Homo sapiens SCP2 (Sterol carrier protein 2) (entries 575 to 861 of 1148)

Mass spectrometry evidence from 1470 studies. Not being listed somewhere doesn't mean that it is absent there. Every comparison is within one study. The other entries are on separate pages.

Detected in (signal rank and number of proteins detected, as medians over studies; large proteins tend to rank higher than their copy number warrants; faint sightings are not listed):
- cardiac organoids | rank 1200 of 5200 (2 studies, 860 to 1500)
- LN-229 cells | rank 710 of 2000 (2 studies, 280 to 1100)
- cultured breast cell line | rank 1300 of 6900 (1 study)
- A375 cells | rank 1200 of 5800 (15 studies, middle half 870 to 1400)
- RKO cells | rank 1200 of 5200 (9 studies, middle half 920 to 1300)
- DAOY cells | rank 1200 of 5900 (2 studies, 1100 to 1400)
- skull bone marrow | rank 1100 of 4300 (1 study)
- 786-O cells | rank 710 of 1900 (2 studies, 680 to 730)
- LM3 cells | rank 1200 of 5300 (1 study)
- OCI-AML2 cells | rank 1200 of 5200 (2 studies, 750 to 1600)
- OVCAR-8 cells | rank 1300 of 6000 (3 studies, 830 to 1700)
- bronchoalveolar lavage fluid | rank 940 of 3300 (2 studies, 540 to 1400)
- H4 cells | rank 1200 of 5100 (1 study)
- TEX cells | rank 1400 of 6800 (1 study)
- esophageal epithelium | rank 830 of 2500 (1 study)
- H292 cells | rank 680 of 1700 (1 study)
- neuroblastoma cells | rank 660 of 1600 (3 studies, 480 to 1400)
- H9 embryonic stem cells | rank 1100 of 4600 (1 study)
- iPSC-derived neurons | rank 1400 of 6800 (6 studies, 1000 to 2100)
- LS1034 cells | rank 1500 of 7900 (1 study)
- acute myeloid leukemia cells | rank 1100 of 4300 (1 study)
- intracellular in epithelial cells (Pseudomonas aeruginosa with Homo sapiens) | rank 1100 of 4200 (1 study)
- meibomian gland carcinoma cells | rank 1000 of 3800 (1 study)
- trophectoderm-like cells | rank 1600 of 8600 (1 study)
- PeTa cells | rank 1000 of 3700 (1 study)
- mobilized peripheral blood CD34+ cells | rank 1600 of 8300 (1 study)
- MO3.13 cells | rank 760 of 2000 (3 studies, 130 to 800)
- iPSC-derived cortical neurons | rank 1300 of 5500 (2 studies, 650 to 1900)
- RD cells (Homo sapiens with Enterovirus A71) | rank 870 of 2600 (1 study)
- MKL-1 cells (Homo sapiens with Merkel cell polyomavirus) | rank 1100 of 3900 (1 study)
- RC-K8 cells | rank 1500 of 7800 (1 study)
- gingiva | rank 650 of 1400 (1 study)
- IMR-32 cells | rank 970 of 3200 (1 study)
- pancreatic cancer cells | rank 1400 of 6300 (3 studies, 580 to 1600)
- ACHN cells | rank 1000 of 3400 (1 study)
- germinal vesicle oocytes | rank 1300 of 6000 (1 study)
- NT2-D1 cells | rank 1200 of 4800 (1 study)
- nasal mucosa | rank 1100 of 4000 (1 study)
- meningioma | rank 800 of 2100 (1 study)
- SK-N-BE(2) cells | rank 1400 of 6600 (2 studies, 750 to 2100)
- cardiac microtissue | rank 1000 of 3300 (1 study)
- tear fluid | rank 1000 of 3200 (2 studies, 870 to 1100)
- macrophages | rank 1100 of 3600 (2 studies, 460 to 1700)
- MelJuSo cells | rank 1300 of 5000 (2 studies, 1200 to 1300)
- induced pluripotent stem cells | rank 1500 of 7000 (20 studies, middle half 1200 to 1800)
- neurons | rank 1300 of 5800 (1 study)
- oocytes | rank 770 of 1900 (1 study)
- H1299 cells | rank 1500 of 7300 (3 studies, 1200 to 1700)
- monocytes | rank 960 of 2900 (4 studies, 690 to 1100)
- SW1463 cells | rank 1700 of 8600 (1 study)
- HAP1 cells | rank 1500 of 7000 (12 studies, middle half 1200 to 1700)
- SU-DIPGXIII cells | rank 920 of 2600 (1 study)
- induced neurons | rank 1500 of 6700 (4 studies, 1200 to 1700)
- tumor pericytes | rank 1400 of 5600 (1 study)
- HFE cells | rank 740 of 1700 (1 study)
- SK-HEP-1 cells | rank 1100 of 3600 (1 study)
- sensorimotor cortex | rank 1000 of 3200 (1 study)
- WaGa cells (Homo sapiens with Merkel cell polyomavirus) | rank 1200 of 4200 (1 study)
- interventricular septum | rank 1300 of 5400 (1 study)
- memory T cells | rank 1400 of 5500 (1 study)
- middle temporal gyrus | rank 1000 of 3200 (1 study)
- visceral adipose tissue | rank 870 of 2300 (3 studies, 840 to 1200)
- placenta barrier model | rank 1500 of 7000 (1 study)
- Mast97 cells | rank 1700 of 8700 (1 study)
- SCC61 cells | rank 1100 of 3300 (1 study)
- iPS cells | rank 1200 of 4300 (3 studies, 940 to 1600)
- NLF cells | rank 1100 of 3600 (1 study)
- frontal cortex | rank 1200 of 3900 (4 studies, 760 to 1800)
- hESC-derived organoids | rank 1600 of 7200 (1 study)
- cartilage chondrocytes | rank 1000 of 3100 (1 study)
- left atrial appendage | rank 860 of 2200 (1 study)
- Caki-2 cells | rank 1100 of 3300 (1 study)
- HMEC-1 cells | rank 1100 of 3300 (1 study)
- WPMY-1 cells | rank 1000 of 3100 (1 study)
- HPDE cells | rank 940 of 2500 (1 study)
- VM-Cub-1 cells | rank 920 of 2400 (1 study)
- exocrine pancreas | rank 1400 of 5800 (2 studies, 640 to 2200)
- NB1 cells | rank 1700 of 8300 (2 studies, 1200 to 2200)
- LN-18 cells | rank 900 of 2300 (1 study)
- heart | rank 1000 of 2800 (5 studies, 550 to 1900)
- SUIT-2 cells | rank 910 of 2300 (2 studies, 860 to 960)
- colorectal adenoma | rank 1400 of 5200 (2 studies, 1200 to 1600)
- SUIT-2.028 cells | rank 800 of 1700 (1 study)
- left ventricle | rank 1400 of 5000 (5 studies, 960 to 2200)
- placental villi (Homo sapiens with Zika virus) | rank 1100 of 3200 (1 study)
- lymphoblastoid cells | rank 1200 of 3600 (2 studies, 1100 to 1200)
- iPSC-derived neural stem cells (Homo sapiens with Dengue virus) | rank 750 of 1500 (1 study)
- pancreas | rank 1300 of 4400 (4 studies, 1200 to 1400)
- bone marrow stromal cells | rank 1000 of 2800 (2 studies, 540 to 1500)
- BE(2)-C cells | rank 1700 of 7400 (1 study)
- skin | rank 1000 of 2900 (13 studies, middle half 710 to 1200)
- lentoid bodies | rank 1800 of 8700 (1 study)
- gingival crevicular fluid (Homo sapiens with microbial community) | rank 970 of 2500 (1 study)
- placenta | rank 890 of 2100 (2 studies, 830 to 940)
- duodenum | rank 720 of 1300 (2 studies, 540 to 890)
- pancreatic stroma | rank 1400 of 5300 (1 study)
- coronary artery | rank 590 of 880 (1 study)
- decidua | rank 860 of 1900 (1 study)
- epithelium overlying fibroblastic foci | rank 1000 of 2500 (1 study)
- A375R cells | rank 1500 of 5600 (1 study)
- bone marrow stromal stem cells | rank 1200 of 3700 (1 study)
- carotid atherosclerotic plaque | rank 1100 of 3000 (2 studies, 650 to 1500)
- placental villi | rank 1100 of 3200 (1 study)
- iPSC-derived cardiomyocyte differentiation culture | rank 1300 of 4400 (1 study)
- retina | rank 1300 of 4100 (2 studies, 1200 to 1400)
- HT-1080 cells | rank 1400 of 5000 (5 studies, 770 to 2400)
- OSU-CLL cells | rank 590 of 840 (1 study)
- GSC456 glioblastoma stem cells | rank 1700 of 7000 (1 study)
- hippocampus | rank 1300 of 4100 (2 studies, 1000 to 1600)
- Burkitt lymphoma tumor | rank 1400 of 4900 (1 study)
- Patu-T cells | rank 1100 of 2800 (1 study)
- platelets | rank 1200 of 3500 (5 studies, 770 to 2200)
- BT12 cells | rank 990 of 2400 (1 study)
- OECM-1 cells | rank 1700 of 6700 (1 study)
- SUP-T1 cells | rank 1100 of 2700 (2 studies, 730 to 1400)
- TIG-3 cells | rank 1700 of 6700 (1 study)
- B cells | rank 1400 of 4900 (2 studies, 800 to 2100)
- glioma stem cells | rank 1700 of 7000 (3 studies, 560 to 2500)
- RT-112 cells | rank 1000 of 2600 (2 studies, 490 to 1600)
- cerebral cortex | rank 1500 of 5500 (4 studies, 1200 to 2800)
- A549-ACE2 cells (Homo sapiens with Severe acute respiratory syndrome-related coronavirus) | rank 1600 of 5700 (1 study)
- NBL-S cells | rank 1300 of 3900 (1 study)
- adrenal gland | rank 1700 of 6300 (3 studies, 1400 to 1900)
- HLE-B3 cells | rank 1400 of 4600 (1 study)
- lymph node | rank 940 of 2000 (1 study)
- blood platelets | rank 1100 of 2600 (2 studies, 940 to 1200)
- cortical neurons | rank 980 of 2200 (1 study)
- pancreatic tumor stroma | rank 930 of 1900 (1 study)
- embryoid bodies | rank 1800 of 7200 (1 study)
- temporal artery | rank 1400 of 4200 (1 study)
- 2102Ep cells | rank 1200 of 3200 (1 study)
- iPSC-derived skeletal muscle cells | rank 740 of 1200 (1 study)
- NCI-H1975 cells | rank 1600 of 5500 (2 studies, 1500 to 1700)
- SW480 and SW620 cells | rank 1300 of 3700 (1 study)
- NCI-H2030 cells | rank 1600 of 5600 (2 studies, 1500 to 1800)
- ChiPS4 cells | rank 1400 of 3900 (1 study)
- lung microvascular endothelial cells | rank 1500 of 4600 (1 study)
- NCI-H1650 cells | rank 1300 of 3300 (1 study)
- CD8+ CAR-T cells | rank 1800 of 6400 (1 study)
- prostate | rank 1100 of 2500 (3 studies, 340 to 1400)
- muscle-tendon tissue | rank 1200 of 3000 (1 study)
- tonsil | rank 1300 of 3600 (2 studies, 1300 to 1400)
- C-28/I2 cells | rank 1400 of 3800 (1 study)
- occipital artery | rank 1400 of 4200 (1 study)
- SK-MEL-2 cells | rank 1800 of 6600 (1 study)
- thyroid gland | rank 1400 of 4100 (2 studies, 1300 to 1600)
- A-498 cells | rank 1600 of 5300 (2 studies, 1300 to 2000)
- oral squamous cell carcinoma | rank 1500 of 4600 (1 study)
- medulloblastoma | rank 2000 of 7700 (2 studies, 1500 to 2500)
- thymus | rank 1300 of 3100 (1 study)
- monocytes (Homo sapiens with Zika virus) | rank 1200 of 2800 (1 study)
- naive T cells | rank 1700 of 5400 (1 study)
- dorsolateral prefrontal cortex | rank 1200 of 2800 (1 study)
- high-grade glioma | rank 1300 of 3500 (2 studies, 1100 to 1600)
- pancreatic ductal adenocarcinoma cells | rank 860 of 1400 (1 study)
- DU145 cells | rank 1800 of 6200 (2 studies, 1600 to 2000)
- white matter | rank 1700 of 5200 (2 studies, 1600 to 1700)
- OE33 cells | rank 1500 of 4600 (2 studies, 1200 to 1900)
- iPSC-derived neural stem cells (Homo sapiens with Zika virus) | rank 880 of 1500 (1 study)
- epidermis | rank 990 of 1900 (3 studies, 380 to 1800)
- thyroid | rank 1000 of 2000 (2 studies, 1000 to 1100)
- skin mast cells | rank 1200 of 2900 (1 study)
- ACH-3P cells | rank 1200 of 2600 (1 study)
- frontal lobe | rank 1300 of 3000 (1 study)
- K562 cells | rank 1800 of 5900 (23 studies, middle half 1200 to 2200)
- fibroblastic foci | rank 1200 of 2700 (1 study)
- right atrial appendage | rank 1500 of 3900 (1 study)
- brain | rank 1600 of 4900 (4 studies, 1100 to 2900)
- HSC-6 cells | rank 1300 of 3200 (1 study)
- LUHMES cells | rank 1600 of 4700 (2 studies, 1400 to 1800)
- MAST109 cells | rank 2200 of 8700 (1 study)
- 1321N1 cells | rank 2500 of 11000 (1 study)
- midbrain organoids | rank 1600 of 4400 (2 studies, 1500 to 1600)
- adipose tissue mast cells | rank 1300 of 3000 (1 study)
- T24 cells | rank 1300 of 3000 (3 studies, 530 to 1400)
- SQ20B cells | rank 1400 of 3200 (1 study)
- small airway | rank 1200 of 2600 (1 study)
- femoral artery | rank 1500 of 3600 (1 study)
- HCT-15 cells | rank 1900 of 5900 (2 studies, 280 to 3500)
- rectal cancer | rank 1500 of 4000 (1 study)
- iPSC-derived neural stem cells | rank 950 of 1500 (1 study)
- MCF7-TR cells | rank 1400 of 3100 (1 study)
- Kasumi-1 cells | rank 1700 of 4500 (3 studies, 550 to 2200)
- CD8+ T cells | rank 1100 of 2000 (2 studies, 850 to 1400)
- melanoma | rank 2100 of 7300 (3 studies, 900 to 2200)
- SCC-25 cells | rank 1400 of 3300 (1 study)
- hippocampal graft (Homo sapiens with Mus musculus) | rank 2200 of 7600 (1 study)
- skeletal muscle | rank 1300 of 2800 (10 studies, middle half 1100 to 1800)
- NCI-H838 cells | rank 1400 of 3100 (1 study)
- SK-N-BE(2)-C cells | rank 1700 of 4700 (1 study)
- colon submucosa/wall | rank 1400 of 3000 (1 study)
- HD-MB03 cells | rank 1700 of 4300 (2 studies, 1100 to 2200)
- exocrine pancreas parenchyma | rank 1300 of 2500 (1 study)
- naive pluripotent stem cells | rank 1700 of 4300 (1 study)
- gastric tumor tissue | rank 980 of 1500 (1 study)
- cerebellar cortex | rank 990 of 1500 (1 study)
- H460 cells | rank 1800 of 4800 (2 studies, 1400 to 2100)
- AMO-1 cells | rank 1600 of 3900 (2 studies, 1500 to 1700)
- skeletal muscle fibers | rank 1200 of 2300 (4 studies, 850 to 1300)
- substantia nigra | rank 1800 of 5000 (2 studies, 1700 to 2000)
- 3D bone model | rank 1500 of 3300 (1 study)
- SCaBER cells | rank 1900 of 5400 (1 study)
- umbilical cord blood | rank 1200 of 2200 (1 study)
- WM-266-4 cells | rank 1300 of 2500 (1 study)
- SK-N-BE(2) cells (Homo sapiens with Human alphaherpesvirus 3) | rank 2000 of 5600 (1 study)
- thrombus | rank 1300 of 2300 (1 study)
- olfactory bulb | rank 1500 of 3000 (2 studies, 1300 to 1600)
- OMM2.5 cells | rank 1600 of 3400 (1 study)
- EGI-1 cells | rank 2100 of 5800 (1 study)
- CD8+ T cell clones | rank 1400 of 2800 (1 study)
- H1688 cells | rank 1300 of 2200 (1 study)
- infrarenal aorta | rank 1300 of 2300 (1 study)
- JeKo-1 cells | rank 2000 of 5500 (1 study)
- glioblastoma stem cells | rank 1500 of 2900 (2 studies, 1100 to 1900)
- premotor cortex | rank 1700 of 3700 (1 study)
- parietal cortex | rank 1700 of 3700 (1 study)
- B-ALL cells | rank 1200 of 1800 (1 study)
- UPMM3 cells | rank 1600 of 3200 (1 study)
- medulloblastoma tumor | rank 2500 of 8300 (1 study)
- aortic valve | rank 1700 of 3800 (1 study)
- CD3+ T cells | rank 1500 of 3100 (1 study)
- mural thrombus | rank 1200 of 1700 (1 study)
- stem cell-derived cardiomyocyte aggregates | rank 1800 of 4000 (1 study)
- H1975 cells | rank 1500 of 3000 (1 study)
- bile | rank 1300 of 2000 (2 studies, 1200 to 1400)
- UM-UC-3 cells | rank 1800 of 4100 (2 studies, 1500 to 2100)
- MUTZ-3 cells | rank 1800 of 4200 (1 study)
- imBMEP-A cells | rank 1700 of 3500 (1 study)
- hematopoietic stem cells | rank 1700 of 3500 (1 study)
- uterine fluid | rank 1400 of 2400 (1 study)
- myocardium | rank 2200 of 6000 (1 study)
- patient-derived tumoroids | rank 2400 of 6600 (1 study)
- occipital cortex | rank 1800 of 3800 (1 study)
- olfactory mucosa | rank 1700 of 3300 (1 study)
- sperm | rank 2200 of 5000 (4 studies, 1000 to 2500)
- ventricular zone | rank 1600 of 2600 (1 study)
- RERF-LC-KJ cells | rank 1800 of 3300 (1 study)
- adrenal medulla | rank 1500 of 2400 (1 study)
- SW1710 cells | rank 1600 of 2500 (1 study)
- cerebellum | rank 1900 of 3700 (4 studies, 1300 to 2700)
- urine | rank 1500 of 2300 (1 study)
- regulatory T cells | rank 1800 of 3100 (1 study)
- medulla oblongata | rank 1700 of 2900 (1 study)
- urinary bladder | rank 2200 of 4600 (1 study)
- meninges | rank 1800 of 3100 (1 study)
- temporal lobe | rank 2000 of 3800 (1 study)
- paraganglioma | rank 1900 of 3500 (1 study)
- intermediate monocytes | rank 2100 of 4100 (1 study)
- HFF cells infected with parasites (Toxoplasma gondii with Homo sapiens) | rank 2100 of 4000 (1 study)
- IMR-90 cells | rank 3000 of 7500 (1 study)
- temporal cortex | rank 2400 of 4800 (2 studies, 2200 to 2500)
- conventional CD4+ T cells | rank 1900 of 3000 (1 study)
- CHME3 cells | rank 2100 of 3800 (1 study)
- brainstem | rank 2200 of 4000 (1 study)
- JSQ-3 cells | rank 2000 of 3300 (1 study)
- A673 cells | rank 2700 of 5900 (2 studies, 2000 to 3400)
- low-grade serous ovarian cancer cells | rank 2000 of 3400 (1 study)
- dentate gyrus | rank 2500 of 4900 (1 study)
- UPMM2 cells | rank 2000 of 3000 (1 study)
- iPSC-derived cardioids | rank 3100 of 4600 (1 study)

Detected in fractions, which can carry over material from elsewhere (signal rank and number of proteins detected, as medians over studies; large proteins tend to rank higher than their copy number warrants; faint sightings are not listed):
- cerebral cortex, sarkosyl-insoluble fraction | rank 44 of 1800 (1 study)
- fibroblasts, mitochondria | rank 62 of 2300 (1 study)
- PC-3 cells, membranes | rank 87 of 4600 (1 study)
- liver, low-speed pellet | rank 92 of 3600 (1 study)
- retinal pigment epithelium, mitochondria-enriched fraction | rank 130 of 4100 (1 study)
- brain, sarkosyl-insoluble fraction | rank 110 of 2500 (1 study)
- umbilical vein endothelial cells, mitochondria (Homo sapiens with Acinetobacter baumannii) | rank 140 of 2600 (1 study)
- HEK293F cells, microsomes | rank 180 of 3500 (1 study)
- fibroblasts, mitochondria-enriched membranes | rank 170 of 3100 (1 study)
- liver, RIPA-insoluble fraction | rank 130 of 1600 (1 study)
- trophectoderm stem cells, nanovesicles | rank 170 of 2100 (1 study)
- HEK293T cells, SEC61b-positive ER membrane vesicles | rank 160 of 1700 (1 study)
- HEK293T cells, REEP5-positive ER membrane vesicles | rank 230 of 3700 (1 study)
- glioblastoma cells, mitochondria-associated membranes | rank 330 of 7500 (1 study)
- HEK293T cells, microsomes | rank 310 of 6400 (1 study)
- metastatic melanoma tissue, extracellular vesicles | rank 300 of 6000 (1 study)
- MRC-5 cells, extracellular vesicles | rank 120 of 830 (1 study)
- fibroblasts, organelles | rank 340 of 6700 (1 study)
- angular gyrus, sarkosyl-insoluble fraction | rank 400 of 7500 (1 study)
- fibroblasts, organelles (Homo sapiens with Murine respirovirus) | rank 380 of 6700 (1 study)
- engineered vascular tissue, soluble extract | rank 440 of 8100 (1 study)
- umbilical vein endothelial cells, mitochondria | rank 260 of 2900 (1 study)
- stomach, ultrafiltrate below 10 kDa | rank 210 of 1700 (1 study)
- liver, microsomes | rank 320 of 3800 (1 study)
- HEK293T cells, lysosomes | rank 270 of 2700 (1 study)
- THP-1 macrophages, lipid droplets | rank 210 of 1600 (1 study)
- SH-SY5Y cells, cell surface | rank 260 of 2300 (1 study)